AUH (AU RNA binding methylglutaconyl-CoA hydratase), Felis catus

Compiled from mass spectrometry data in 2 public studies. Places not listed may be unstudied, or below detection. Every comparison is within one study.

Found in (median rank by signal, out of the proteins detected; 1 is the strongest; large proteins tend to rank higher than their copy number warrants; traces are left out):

  renal cortex  #430 of 2600 (1 study)
  renal medulla  #440 of 2400 (1 study)
  brain  #430 of 1300 (1 study)